# Protein content of surgically resected human meningioma tissue (rows 1–267 of 1068)

Meningiomas are common, usually slow-growing tumours of the meninges, the membranes that cover the brain, and are thought to arise from arachnoid cap cells. This sample is tumour tissue from one patient, snap-frozen at surgery and rinsed in saline to remove blood. It was then lysed in urea, digested with trypsin and analysed by label-free LC-MS/MS, with proteins ranked by spectral counts. The tumour's WHO grade is not specified.

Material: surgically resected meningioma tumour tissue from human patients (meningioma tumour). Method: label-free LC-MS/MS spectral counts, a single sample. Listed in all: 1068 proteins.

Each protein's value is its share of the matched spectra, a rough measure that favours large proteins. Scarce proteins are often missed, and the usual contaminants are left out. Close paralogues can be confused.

Rank,Gene,Protein name,Abundance (%)
1,VIM,Vimentin,3.3
2,HBB,Hemoglobin subunit beta,1.9
3,AHNAK,Neuroblast differentiation-associated protein AHNAK,1.9
4,HBA1,Hemoglobin subunit alpha,1.3
5,ALB,Albumin,1.3
6,PLEC,Plectin,1.2
7,SPTAN1,"Spectrin alpha chain, non-erythrocytic 1",1.2
8,COL6A3,Collagen alpha-3(VI) chain,1.1
9,SPTBN1,"Spectrin beta chain, non-erythrocytic 1",0.92
10,MYH9,Myosin-9,0.91
11,ACTB,"Actin, cytoplasmic 1",0.84
12,FLNB,Filamin-B,0.82
13,DSP,Desmoplakin,0.82
14,FBN1,Fibrillin-1,0.77
15,ANXA2,Annexin A2,0.63
16,FGB,Fibrinogen beta chain,0.62
17,TLN1,Talin-1,0.61
18,FLNA,Filamin-A,0.52
19,FN1,Fibronectin,0.48
20,CRABP1,Cellular retinoic acid-binding protein 1,0.45
21,PKM,Pyruvate kinase PKM,0.45
22,TF,Serotransferrin,0.45
23,CLTC,Clathrin heavy chain 1,0.44
24,LMNA,Prelamin-A/C,0.42
25,HSPG2,Basement membrane-specific heparan sulfate proteoglycan core protein,0.4
26,HSPA5,Endoplasmic reticulum chaperone BiP,0.38
27,ANXA6,Annexin A6,0.38
28,FGG,Fibrinogen gamma chain,0.38
29,C3,Complement C3,0.38
30,GSN,Gelsolin,0.37
31,VCP,Transitional endoplasmic reticulum ATPase,0.37
32,FGA,Fibrinogen alpha chain,0.36
33,TUBA1B,Tubulin alpha-1B chain,0.35
34,ACTN4,Alpha-actinin-4,0.34
35,HBD,Hemoglobin subunit delta,0.34
36,DYNC1H1,Cytoplasmic dynein 1 heavy chain 1,0.33
37,ENO1,Alpha-enolase,0.32
38,ANXA5,Annexin A5,0.32
39,VCL,Vinculin,0.31
40,HSPA8,Heat shock cognate 71 kDa protein,0.3
41,BGN,Biglycan,0.3
42,TUBB,Tubulin beta chain,0.3
43,GAPDH,Glyceraldehyde-3-phosphate dehydrogenase,0.3
44,A2M,Alpha-2-macroglobulin,0.28
45,COL6A1,Collagen alpha-1(VI) chain,0.28
46,P0DOX5,Immunoglobulin gamma-1 heavy chain,0.28
47,UBA1,Ubiquitin-like modifier-activating enzyme 1,0.27
48,OGN,Mimecan,0.27
49,PRKDC,DNA-dependent protein kinase catalytic subunit,0.27
50,COL6A2,Collagen alpha-2(VI) chain,0.26
51,APOA1,Apolipoprotein A-I,0.25
52,ATP5F1A,"ATP synthase F(1) complex subunit alpha, mitochondrial",0.25
53,PGK1,Phosphoglycerate kinase 1,0.25
54,EEF2,Elongation factor 2,0.24
55,LAMC1,Laminin subunit gamma-1,0.24
56,LRP1,Prolow-density lipoprotein receptor-related protein 1,0.24
57,P0DOX7,Immunoglobulin kappa light chain,0.24
58,ATP5F1B,"ATP synthase F(1) complex subunit beta, mitochondrial",0.24
59,HSP90AB1,Heat shock protein HSP 90-beta,0.24
60,HSP90B1,Endoplasmin,0.23
61,LGALS1,Galectin-1,0.23
62,ALDH2,"Aldehyde dehydrogenase, mitochondrial",0.23
63,GDI2,Rab GDP dissociation inhibitor beta,0.23
64,TPM4,Tropomyosin alpha-4 chain,0.22
65,CANX,Calnexin,0.22
66,PFN1,Profilin-1,0.22
67,HSPD1,"60 kDa heat shock protein, mitochondrial",0.22
68,EEF1A1,Elongation factor 1-alpha 1,0.21
69,GANAB,Neutral alpha-glucosidase AB,0.21
70,PPIA,Peptidyl-prolyl cis-trans isomerase A,0.2
71,AKAP12,A-kinase anchor protein 12,0.2
72,PRDX1,Peroxiredoxin-1,0.2
73,HNRNPA2B1,Heterogeneous nuclear ribonucleoproteins A2/B1,0.2
74,NID2,Nidogen-2,0.2
75,IQGAP1,Ras GTPase-activating-like protein IQGAP1,0.2
76,TPI1,Triosephosphate isomerase,0.2
77,ALDH7A1,Alpha-aminoadipic semialdehyde dehydrogenase,0.2
78,PYGB,"Glycogen phosphorylase, brain form",0.2
79,C4A,Complement C4-A,0.2
80,CALR,Calreticulin,0.2
81,DPYSL2,Dihydropyrimidinase-related protein 2,0.2
82,PRELP,Prolargin,0.2
83,CA1,Carbonic anhydrase 1,0.19
84,PRDX6,Peroxiredoxin-6,0.19
85,SPTB,"Spectrin beta chain, erythrocytic",0.19
86,P4HB,Protein disulfide-isomerase,0.19
87,HSPA1A,Heat shock 70 kDa protein 1A,0.19
88,LDHA,L-lactate dehydrogenase A chain,0.19
89,TLN2,Talin-2,0.19
90,H4C1,Histone H4,0.19
91,YWHAZ,14-3-3 protein zeta/delta,0.19
92,OLFML3,Olfactomedin-like protein 3,0.18
93,CLU,Clusterin,0.18
94,XRCC5,X-ray repair cross-complementing protein 5,0.18
95,TJP1,Tight junction protein 1,0.18
96,EHD1,EH domain-containing protein 1,0.18
97,PDIA3,Protein disulfide-isomerase A3,0.17
98,CAT,Catalase,0.17
99,TAGLN2,Transgelin-2,0.17
100,TKT,Transketolase,0.17
101,RNH1,Ribonuclease inhibitor,0.17
102,FBN2,Fibrillin-2,0.17
103,ATP1A2,Sodium/potassium-transporting ATPase subunit alpha-2,0.17
104,NCL,Nucleolin,0.16
105,ENPP6,Glycerophosphocholine cholinephosphodiesterase ENPP6,0.16
106,IGHM,Immunoglobulin heavy constant mu,0.16
107,ACTN1,Alpha-actinin-1,0.16
108,LMNB2,Lamin-B2,0.16
109,SPTA1,"Spectrin alpha chain, erythrocytic 1",0.16
110,ANXA1,Annexin A1,0.16
111,ALDOA,Fructose-bisphosphate aldolase A,0.16
112,CFH,Complement factor H,0.16
113,MYH11,Myosin-11,0.16
114,SERPINA1,Alpha-1-antitrypsin,0.16
115,ANXA4,Annexin A4,0.16
116,APOB,Apolipoprotein B-100,0.16
117,XRCC6,X-ray repair cross-complementing protein 6,0.16
118,PDCD6IP,Programmed cell death 6-interacting protein,0.16
119,AGL,Glycogen debranching enzyme,0.16
120,PRDX5,"Peroxiredoxin-5, mitochondrial",0.15
121,CAVIN1,Caveolae-associated protein 1,0.15
122,GSTP1,Glutathione S-transferase P,0.15
123,MRC2,C-type mannose receptor 2,0.15
124,PRDX2,Peroxiredoxin-2,0.14
125,CFL1,Cofilin-1,0.14
126,MDH2,"Malate dehydrogenase, mitochondrial",0.14
127,CAP1,Adenylyl cyclase-associated protein 1,0.14
128,PC,"Pyruvate carboxylase, mitochondrial",0.14
129,MSN,Moesin,0.14
130,LUM,Lumican,0.14
131,MACROH2A1,Core histone macro-H2A.1,0.14
132,EPHX1,Epoxide hydrolase 1,0.14
133,LCP1,Plastin-2,0.13
134,HNRNPK,Heterogeneous nuclear ribonucleoprotein K,0.13
135,GPI,Glucose-6-phosphate isomerase,0.13
136,FSCN1,Fascin,0.13
137,ACAT1,"Acetyl-CoA acetyltransferase, mitochondrial",0.13
138,PLG,Plasminogen,0.13
139,MYO1C,Unconventional myosin-Ic,0.13
140,TUFM,"Elongation factor Tu, mitochondrial",0.13
141,LAMB1,Laminin subunit beta-1,0.13
142,CAPZB,F-actin-capping protein subunit beta,0.13
143,HSP90AA1,Heat shock protein HSP 90-alpha,0.13
144,PARP1,Poly [ADP-ribose] polymerase 1,0.13
145,APOH,Beta-2-glycoprotein 1,0.13
146,ANXA3,Annexin A3,0.13
147,YWHAE,14-3-3 protein epsilon,0.13
148,PEBP1,Phosphatidylethanolamine-binding protein 1,0.13
149,HSPA9,"Stress-70 protein, mitochondrial",0.13
150,S100A11,Protein S100-A11,0.13
151,NME2,Nucleoside diphosphate kinase B,0.13
152,H2AC4,Histone H2A type 1-B/E,0.13
153,TGFBI,Transforming growth factor-beta-induced protein ig-h3,0.13
154,LAMA5,Laminin subunit alpha-5,0.13
155,ACTR3,Actin-related protein 3,0.13
156,HADHA,"Trifunctional enzyme subunit alpha, mitochondrial",0.13
157,COPA,Coatomer subunit alpha,0.13
158,JUP,Junction plakoglobin,0.13
159,HNRNPA3,Heterogeneous nuclear ribonucleoprotein A3,0.13
160,EHD2,EH domain-containing protein 2,0.13
161,CAND1,Cullin-associated NEDD8-dissociated protein 1,0.12
162,PARK7,Parkinson disease protein 7,0.12
163,SELENBP1,Methanethiol oxidase,0.12
164,DHX9,ATP-dependent RNA helicase A,0.12
165,PKP2,Plakophilin-2,0.12
166,PGAM1,Phosphoglycerate mutase 1,0.12
167,PPIB,Peptidyl-prolyl cis-trans isomerase B,0.12
168,NUMA1,Nuclear mitotic apparatus protein 1,0.12
169,AHCYL2,Adenosylhomocysteinase 3,0.12
170,HPX,Hemopexin,0.12
171,SLC4A1,Band 3 anion transport protein,0.12
172,CAPN2,Calpain-2 catalytic subunit,0.12
173,ACO2,"Aconitate hydratase, mitochondrial",0.12
174,NDRG1,Protein NDRG1,0.12
175,COL1A1,Collagen alpha-1(I) chain,0.11
176,PTBP1,Polypyrimidine tract-binding protein 1,0.11
177,ASPN,Asporin,0.11
178,HP1BP3,Heterochromatin protein 1-binding protein 3,0.11
179,DCN,Decorin,0.11
180,MAP1B,Microtubule-associated protein 1B,0.11
181,ASS1,Argininosuccinate synthase,0.11
182,HP,Haptoglobin,0.11
183,VDAC1,Non-selective voltage-gated ion channel VDAC1,0.11
184,ALDH9A1,4-trimethylaminobutyraldehyde dehydrogenase,0.11
185,TPM1,Tropomyosin alpha-1 chain,0.11
186,ATP1A1,Sodium/potassium-transporting ATPase subunit alpha-1,0.11
187,DDX1,ATP-dependent RNA helicase DDX1,0.11
188,DDX17,Probable ATP-dependent RNA helicase DDX17,0.11
189,EPB41L2,Band 4.1-like protein 2,0.11
190,HNRNPR,Heterogeneous nuclear ribonucleoprotein R,0.11
191,ADD3,Gamma-adducin,0.1
192,SND1,Staphylococcal nuclease domain-containing protein 1,0.1
193,SEPTIN7,Septin-7,0.1
194,PHB1,Prohibitin 1,0.1
195,TMOD1,Tropomodulin-1,0.1
196,A1BG,Alpha-1B-glycoprotein,0.1
197,SLC25A5,ADP/ATP translocase 2,0.1
198,VWF,von Willebrand factor,0.1
199,GLUD1,"Glutamate dehydrogenase 1, mitochondrial",0.1
200,PRKCSH,Glucosidase 2 subunit beta,0.1
201,PPP2R1A,Serine/threonine-protein phosphatase 2A 65 kDa regulatory subunit A alpha isoform,0.1
202,HSPA4,Heat shock 70 kDa protein 4,0.1
203,LAMB2,Laminin subunit beta-2,0.1
204,ANPEP,Aminopeptidase N,0.1
205,FLNC,Filamin-C,0.1
206,ARF1,ADP-ribosylation factor 1,0.1
207,F2,Prothrombin,0.1
208,HMGB1,High mobility group protein B1,0.1
209,LGALS3,Galectin-3,0.094
210,AKR1A1,Aldo-keto reductase family 1 member A1,0.094
211,CAPG,Macrophage-capping protein,0.094
212,LDHB,L-lactate dehydrogenase B chain,0.094
213,EIF5A,Eukaryotic translation initiation factor 5A-1,0.094
214,UQCRC2,"Cytochrome b-c1 complex subunit 2, mitochondrial",0.094
215,MYH10,Myosin-10,0.094
216,MYL6,Myosin light polypeptide 6,0.094
217,H2BC5,Histone H2B type 1-D,0.094
218,WDR1,WD repeat-containing protein 1,0.094
219,KTN1,Kinectin,0.094
220,UTRN,Utrophin,0.094
221,LAMA4,Laminin subunit alpha-4,0.094
222,SDHA,"Succinate dehydrogenase [ubiquinone] flavoprotein subunit, mitochondrial",0.094
223,PGRMC1,Membrane-associated progesterone receptor component 1,0.094
224,PGM5,Phosphoglucomutase-like protein 5,0.094
225,CCT5,T-complex protein 1 subunit epsilon,0.094
226,VDAC2,Non-selective voltage-gated ion channel VDAC2,0.094
227,ADD1,Alpha-adducin,0.094
228,ACO1,Cytoplasmic aconitate hydratase,0.094
229,CLIC1,Chloride intracellular channel protein 1,0.094
230,ALDH6A1,"Methylmalonate-semialdehyde/malonate-semialdehyde dehydrogenase [acylating], mitochondrial",0.094
231,HNRNPU,Heterogeneous nuclear ribonucleoprotein U,0.086
232,COL14A1,Collagen alpha-1(XIV) chain,0.086
233,ILF3,Interleukin enhancer-binding factor 3,0.086
234,CCT3,T-complex protein 1 subunit gamma,0.086
235,DSG2,Desmoglein-2,0.086
236,RPS3,Small ribosomal subunit protein uS3,0.086
237,MAP4,Microtubule-associated protein 4,0.086
238,PSME1,Proteasome activator complex subunit 1,0.086
239,TPR,Nucleoprotein TPR,0.086
240,HNRNPH1,Heterogeneous nuclear ribonucleoprotein H,0.086
241,HYOU1,Hypoxia up-regulated protein 1,0.086
242,SET,Protein SET,0.086
243,RHOA,Transforming protein RhoA,0.086
244,KPNB1,Importin subunit beta-1,0.086
245,FASN,Fatty acid synthase,0.086
246,NUCB1,Nucleobindin-1,0.086
247,SQOR,"Sulfide:quinone oxidoreductase, mitochondrial",0.086
248,RPL4,Large ribosomal subunit protein uL4,0.086
249,SFPQ,"Splicing factor, proline- and glutamine-rich",0.086
250,HNRNPL,Heterogeneous nuclear ribonucleoprotein L,0.086
251,PDIA4,Protein disulfide-isomerase A4,0.086
252,GC,Vitamin D-binding protein,0.086
253,CP,Ceruloplasmin,0.086
254,MVP,Major vault protein,0.086
255,LTA4H,Leukotriene A-4 hydrolase,0.086
256,PABPC1,Polyadenylate-binding protein 1,0.086
257,USP5,Ubiquitin carboxyl-terminal hydrolase 5,0.086
258,SERPINH1,Serpin H1,0.086
259,CCT8,T-complex protein 1 subunit theta,0.086
260,SAMHD1,Deoxynucleoside triphosphate triphosphohydrolase SAMHD1,0.086
261,CKAP4,Cytoskeleton-associated protein 4,0.086
262,EFEMP1,EGF-containing fibulin-like extracellular matrix protein 1,0.086
263,ACTA2,"Actin, aortic smooth muscle",0.078
264,CTSD,Cathepsin D,0.078
265,CYB5R3,NADH-cytochrome b5 reductase 3,0.078
266,AHCY,Adenosylhomocysteinase,0.078
267,YWHAH,14-3-3 protein eta,0.078

Vimentin, the standard intermediate filament of meningioma cells, heads the list. Desmoplakin, a desmosome protein, sits near the top, consistent with the desmosomal junctions of meningothelial cells, alongside extracellular matrix components such as collagen VI, fibrillin-1, perlecan (HSPG2) and biglycan. Haemoglobin, albumin, fibrinogen and immunoglobulin rank highly despite washing, so blood trapped in the resected tissue contributes noticeably. Values are each protein's share of the sample's spectra, not absolute amounts, and spectral counting favours large proteins.